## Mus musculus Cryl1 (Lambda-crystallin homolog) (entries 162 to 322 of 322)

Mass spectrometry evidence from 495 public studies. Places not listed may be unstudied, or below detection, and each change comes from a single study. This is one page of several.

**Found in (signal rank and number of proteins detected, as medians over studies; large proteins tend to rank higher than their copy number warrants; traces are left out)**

- CD8+ T cells  rank 2900 of 6700 (6 studies, 1700 to 4000)
- RAW264.7 cells (Mus musculus with Streptococcus suis)  rank 1900 of 2800 (1 study)
- pancreatic cancer organoids  rank 2500 of 5100 (1 study)
- primary neurons  rank 3400 of 9200 (1 study)
- immortalized bone marrow-derived macrophages  rank 2600 of 5100 (3 studies, 1500 to 3400)
- hippocampal neurons  rank 3100 of 7300 (2 studies, 2400 to 3800)
- gastrocnemius muscle  rank 2500 of 4700 (2 studies, 2400 to 2500)
- quadriceps muscle  rank 2500 of 4700 (2 studies, 2400 to 2600)
- bone marrow-derived dendritic cells  rank 2100 of 3200 (1 study)
- colon epithelium (Mus musculus with Citrobacter rodentium)  rank 2900 of 6300 (1 study)
- J774A.1 cells  rank 2900 of 5900 (1 study)
- brain endothelial cells  rank 2600 of 4900 (4 studies, 1600 to 3000)
- T-cell blasts  rank 2400 of 4100 (1 study)
- pancreas  rank 3300 of 7400 (2 studies, 2600 to 3900)
- hepatocytes  rank 3200 of 7100 (2 studies, 2300 to 4000)
- striatum  rank 2900 of 5700 (7 studies, 2100 to 4300)
- lung neutrophils  rank 2400 of 4000 (2 studies, 2000 to 2800)
- astrocytes  rank 3200 of 6800 (2 studies, 2700 to 3700)
- cancer-associated fibroblasts  rank 2900 of 5500 (1 study)
- hypothalamus  rank 3100 of 6300 (5 studies, 1300 to 3400)
- N9 microglia  rank 3200 of 6300 (1 study)
- right ventricle  rank 2800 of 4900 (3 studies, 2400 to 3400)
- calvaria  rank 2700 of 4600 (1 study)
- mammary xenograft tumor (Homo sapiens with Mus musculus)  rank 3600 of 8100 (1 study)
- forepaw  rank 2400 of 3500 (1 study)
- reprogrammed hepatocytes  rank 2500 of 3800 (1 study)
- pancreatic epithelial cells  rank 3000 of 5400 (1 study)
- cortical neurons  rank 3300 of 6700 (2 studies, 3100 to 3600)
- hippocampal graft (Homo sapiens with Mus musculus)  rank 3600 of 7600 (1 study)
- hippocampal CA pyramidal cell layer  rank 2500 of 3800 (1 study)
- bone marrow pro/pre-B cells  rank 2800 of 4200 (1 study)
- left ventricle  rank 3100 of 4900 (3 studies, 2400 to 3100)
- cortical cultures (Mus musculus with Human alphaherpesvirus 1)  rank 2800 of 4100 (1 study)
- γδT17 cells  rank 3500 of 6100 (1 study)
- blood progenitor cells  rank 4100 of 8300 (1 study)
- IMG microglial cells  rank 3900 of 7700 (2 studies, 3400 to 4500)
- spermatogonia  rank 3900 of 7300 (1 study)
- calvarial osteoblasts  rank 3200 of 4800 (1 study)
- BV-2 cells  rank 3600 of 6200 (3 studies, 3000 to 3900)
- liver-recruited macrophages  rank 3100 of 4600 (1 study)
- neuroblastoma tumor  rank 4300 of 8200 (2 studies, 2900 to 5700)
- AML12 cells  rank 3600 of 5800 (2 studies, 2200 to 5000)
- embryonic fibroblasts  rank 3900 of 6700 (3 studies, 2200 to 5500)
- embryonic stem cells  rank 4100 of 7000 (2 studies, 4000 to 4100)
- cortical neurons (Mus musculus with West Nile virus)  rank 3400 of 4800 (1 study)
- cardiomyocytes  rank 3800 of 5800 (2 studies, 3400 to 4100)
- hematopoietic progenitor cells  rank 4000 of 6600 (1 study)
- diaphragm  rank 4100 of 6100 (1 study)
- blood myeloid cells  rank 4100 of 6000 (1 study)
- MH22a cells  rank 4200 of 6300 (1 study)
- mast cells  rank 4300 of 6600 (1 study)
- Th2 cells  rank 4500 of 7200 (2 studies)
- cortical astrocytes  rank 4400 of 6500 (1 study)
- lung fibroblasts  rank 4600 of 7100 (1 study)
- fibroblasts  rank 5100 of 7900 (1 study)
- round spermatids  rank 4900 of 7000 (1 study)
- B16-F10 cells  rank 5100 of 7400 (1 study)
- spinal cord stem cell cultures  rank 5300 of 7700 (1 study)
- MIN6 cells  rank 5600 of 8300 (1 study)

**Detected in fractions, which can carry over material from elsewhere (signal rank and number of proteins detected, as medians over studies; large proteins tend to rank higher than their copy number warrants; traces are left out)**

- kidney, nuclear extract  rank 260 of 7200 (1 study)
- brain microvessels, microvascular fragments  rank 480 of 9100 (1 study)
- kidney, extracted fraction  rank 480 of 2300 (1 study)
- gonadal white adipocytes, culture medium  rank 1100 of 6900 (1 study)
- hippocampus, cytosol  rank 1200 of 7800 (1 study)
- cerebral cortex, cytosol  rank 1400 of 8200 (1 study)
- liver, cytoplasm  rank 1400 of 6600 (1 study)
- bone marrow, cytoplasm  rank 1500 of 7300 (1 study)
- lung, nuclear extract  rank 1500 of 7400 (1 study)

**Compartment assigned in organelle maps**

- cytoplasm  liver

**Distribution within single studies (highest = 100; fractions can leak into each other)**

- metaphase II oocytes 100, 2-cell embryo 100, 1-cell embryo 100, 8-cell embryo 98, down to blastocyst 48
- left atrium 100, right atrium 92, right ventricle 42, left ventricle 27
- podocytes 100, mesangial cells 96, glomerular endothelial cells 33
- kidney 100, liver 15, brain 9
- kidney 100, spleen 11, lung 9, thymus 6
- 4-cell embryo 100, late 2-cell embryo 96, morula 94, late 1-cell embryo 93, down to blastocyst 41
- microglia 100, cultured microglia 19, BV-2 cells 1
- cerebral cortex 100, hippocampus 95, cerebellum 48
- kidney 100, liver 14, brain 9
- kidney 100, large intestine 24, small intestine 24, spleen 12, down to bone marrow 6

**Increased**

- rapamycin vs no rapamycin, both with anti-IgM + anti-CD40 + IL-4 — primary B cells from mouse lymph nodes, activated in culture — 2.2× (n=3)
- MYCi361 vs untreated, both activated — primary B cells from mouse lymph nodes — 1.7× (n=3)
- quizartinib (24 h) vs untreated — mouse Ba/F3 cells expressing FLT3-ITD with the insertion in the juxtamembrane domain — 1.6× (n=4)
- quizartinib (24 h) vs untreated — mouse Ba/F3 cells expressing FLT3-ITD with the insertion in the tyrosine kinase domain — 1.9× (n=4)
- 4 weeks vs 1 week of age — brain of C57BL/6J mice — 1.9× (n=9)
- differentiated enterocyte-like state (Wnt inhibition with IWP-2) vs crypt-like state (Wnt stimulation with CHIR99021) — mini-gut organoids grown from mouse Lgr5+ intestinal stem cells in Matrigel — 5.7× (n=3)
- differentiated enterocyte-like state (Wnt inhibition with IWP-2) vs crypt-like state (Wnt stimulation with CHIR99021) — culture medium of mini-gut organoids grown from mouse Lgr5+ intestinal stem cells — 2× (n=2)
- differentiated (Wnt inhibition, IWP-2) vs crypt-like (Wnt stimulation, CHIR99021) — mini-gut organoids grown in Matrigel from mouse Lgr5+ intestinal stem cells — 5.8× (n=3)
- 4-OHT-induced Cdk8 deletion (Cdk8/19 knockout) vs ethanol vehicle — small intestinal organoids from VillinCreER T2 Cdk8 flox/flox Cdk19 knockout mice — 1.5× (n=3)
- 4 weeks vs 1 week of age — kidney of C57BL/6J mice — 2.9× (n=10)
- Slc6a6 (TauT) knockout vs wild type — Lin-negative leukemia stem cells sorted from spleens of leukemic mice — 1.5× (n=5)
- hepatocyte Tsc1 knockout vs wild type — livers of adult female mice after 24 h fasting — 1.4× (n=4)
- with gut microbiota vs germ-free, both fed high oleic safflower oil diet — liver of mice — 1.6× (n=5)
- tirapazamine-resistant subline (kept in 5 µM tirapazamine) vs parental line — mouse MH22a hepatoma cells — 1.7× (n=3)
- postnatal day 5 vs day 2 — oocytes isolated from mouse ovaries — 5.8× (n=6)
- postnatal day 10 vs day 5 — oocytes isolated from mouse ovaries — 2.2× (n=6)
- postnatal day 15 vs day 10 — oocytes isolated from mouse ovaries — 2.4× (n=6)
- 4 weeks vs 1 week of age — spleen of C57BL/6J mice — 1.5× (n=10)

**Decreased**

- LPS + IL-4 stimulation vs naive — primary B cells from mouse lymph nodes, activated in culture — 2.5× (n=3)
- activated vs naive — primary B cells from mouse lymph nodes — 2.6× (n=3)
- LPS and IL-4 (24 h) vs naive — CD19+ B cells sorted from lymph nodes of adult C57BL/6 mice — 2.1× (n=3)
- TLR9 ligand added vs none, in wild-type B cells stimulated with anti-IgM and anti-CD40 — splenic CD23+ B cells from mice, purified and stimulated in vitro — 2.1× (n=4)
- TLR9 ligand added vs none, in Rock1 knockout B cells stimulated with anti-IgM and anti-CD40 — splenic CD23+ B cells from mice, purified and stimulated in vitro — 1.9× (n=4)
- anti-CD40 + IL-4 (40 h) vs naive — B cells purified from lymph nodes of adult C57BL/6 mice — 3.6× (n=3)
- anti-IgM (40 h) vs naive — B cells purified from lymph nodes of adult C57BL/6 mice — 2.5× (n=3)
- anti-IgM + anti-CD40 (40 h) vs naive — B cells purified from lymph nodes of adult C57BL/6 mice — 3.6× (n=3)
- anti-IgM + anti-CD40 + IL-4 (40 h) vs naive — B cells purified from lymph nodes of adult C57BL/6 mice — 5.1× (n=3)
- anti-IgM + IL-4 (40 h) vs naive — B cells purified from lymph nodes of adult C57BL/6 mice — 3.8× (n=3)
- blastocyst vs full-grown oocyte — blastocysts from C57BL/6J female x PWK/PhJ male mice, cultured in vitro from 8-cell embryos vs full-grown oocytes of C57BL/6J female mice — 3.7× (n=2)
- mTOR inhibitor (5 days) vs normal E4.5 — single pre-implantation mouse embryos — 2.1× (n=4)
- chronic inflammation vs control, in CD11b-low precursors — Ly6C-high CD11b-low monocytes (homeostatic osteoclast precursors) sorted from bone marrow of mice — 1.6× (n=4)
- Candida albicans infection (5 days) vs PBS injection — flow-sorted bone marrow neutrophils of adult mice — 2.8× (n=3)
- high-fat diet vs normal chow diet — interscapular brown adipose tissue of mice — 1.4× (n=4)
- CD3/CD28 activation for 24 h vs non-stimulated, empty vector — primary CD4+ T cells from mice transduced with an empty vector — 1.7× (n=4)
- CD3/CD28 activation for 48 h vs non-stimulated, empty vector — primary CD4+ T cells from mice transduced with an empty vector — 3.2× (n=4)
- CD3/CD28 stimulation for 48 h vs not stimulated, Foxk1 knockout — CD8+ T cells from wild-type mice — 3.8× (n=4)
- wild-type C. rodentium-attached cells (6 dpi) vs uninfected — EpCAM+ colonic epithelial cells sorted from distal colon of C57BL/6 mice — 4.8× (n=3)
- CRM12 C. rodentium-attached cells (6 dpi) vs uninfected — EpCAM+ colonic epithelial cells sorted from distal colon of C57BL/6 mice — 4.3× (n=3)
- RDEB vs wild type, 3-4 weeks old — forepaws of mice — 5.5× (n=3)
- LPS (24 h) vs untreated, in MARCKS knockout cells — immortalized mouse macrophages with CRISPR MARCKS knockout — 2.5× (n=3)
- wild-type Citrobacter rodentium infection vs uninfected — intestinal epithelial cells isolated from the colon of mice — 2× (n=2)
- Mycobacterium tuberculosis infection (MOI 5, 24 h) vs uninfected — J774.2 mouse macrophage cells — 1.7× (n=3)
- unilateral ureteral obstruction vs sham operation — kidney of adult mice — 5× (n=5)
- Apc/Smad4 intestinal cancer cachexia vs wild-type littermates, females — liver of C57BL/6N-background mice — 1.7× (n=2)
- Apc/Smad4 intestinal cancer cachexia vs wild-type littermates, males — liver of C57BL/6N-background mice — 1.4× (n=2)
- HPRT1 DsiRNA lipid nanoparticles vs no lipid nanoparticles, wild type — liver of mice — 2.2× (n=3)
- HPRT1 DsiRNA lipid nanoparticles vs no lipid nanoparticles, LDLR knockout — liver of mice — 2.6× (n=3)
- advanced NASH (fibrotic) vs normal — liver of mice — 2.5× (n=8)
- liver-specific Lonp1 knockout vs wild type — liver of mice — 3.1× (n=3)
- treadmill exercise training vs sedentary, both on a high-fat diet — liver of mice — 1.6× (n=8)
- IL-4 and IL-33 vs untreated — cultured primary mouse mast cells — 2.2× (n=4)
- IgE, IL-4 and IL-33 vs untreated — cultured primary mouse mast cells — 2.5× (n=4)
- 4F mini-oocytes (day 21) vs in vivo fully grown oocytes — oocyte-like cells (mini-oocytes) induced in culture from mouse embryonic stem cells vs fully grown oocytes collected from ovaries of mice — 12× (n=3)
- 8F mini-oocytes (day 21) vs in vivo fully grown oocytes — oocyte-like cells (mini-oocytes) induced in culture from mouse embryonic stem cells vs fully grown oocytes collected from ovaries of mice — 8.2× (n=3)
- monocytic MDSC vs TAM — purified monocytic myeloid-derived suppressor cells differentiated ex vivo from bone marrow of C57BL/6 mice vs ex vivo differentiated bone marrow-derived myeloid cells of C57BL/6 mice cultured in B16F0-MCSF conditioned medium — 10× (n=3)
- 24 h activation with anti-CD3/CD28 vs resting, young mice — naive CD4+ T cells purified from spleens of mice — 2.5× (n=3)
- beta-cell Vps41 knockout vs floxed control — pancreatic islets of female mice — 5.2× (n=3)
- Ube2h conditional knockout (Vav1-Cre) vs wild type — sorted blood reticulocytes of mice — 1.4× (n=3)
- Maea conditional knockout (Vav1-Cre) vs wild type — sorted blood reticulocytes of mice — 1.9× (n=2)
- zygotene vs leptotene spermatocytes — sorted male germ cells from mouse testis — 1.6× (n=3)
- high-fat diet vs control diet — subcutaneous white adipose tissue of adult male C57BL/6 mice — 1.5× (n=6)
- cold (5 °C) vs thermoneutral (30 °C), 3 weeks — subcutaneous white adipose tissue of male C57BL/6J mice — 1.6× (n=5)

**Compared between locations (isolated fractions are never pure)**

- GFP-positive interneurons vs GFP-negative cells, both from sham mice — Mus musculus — 5.9× lower (n=6)
- GFP-positive interneurons vs GFP-negative cells, both sham — Mus musculus — 7.7× lower (n=6)
- cTECs vs mTECs — Mus musculus — 1.7× higher (n=3)
- kidney vs brain — Mus musculus — 11× higher (n=2)
- kidney vs liver, ZT4 — Mus musculus nuclear extract — 25× higher (n=3)
- kidney vs liver, ZT7 — Mus musculus nuclear extract — 38× higher (n=3)
- kidney vs liver, ZT10 — Mus musculus nuclear extract — 16× higher (n=3)
- abscess vs cortex, 4 days post infection — Mus musculus — 5.7× lower (n=3)
- abscess vs cortex, 10 days post infection — Mus musculus — 13× lower (n=2)
- left atrium vs left ventricle — heart tissue of mice — 3.6× higher (n=3)
- lobule layer 8 vs lobule layer 1 — hepatocytes sorted by CD73 and E-cadherin from mouse liver — 240× higher (n=5)
- liver vs brain — Mus musculus — 1.6× higher (n=2)
- liver vs brain — Mus musculus — 1.5× higher (n=2)
- lung vs kidney — Mus musculus — 14× lower (n=3)
- lung vs liver, ZT7 — Mus musculus nuclear extract — 3.8× higher (n=3)
- mesangial cells vs endothelial cells — Mus musculus — 3× higher (n=5)
- podocytes vs endothelial cells — Mus musculus — 3× higher (n=5)
- right atrium vs right ventricle — heart tissue of mice — 2.2× higher (n=3)
- thymus vs spleen — Mus musculus — 2.1× lower (n=3)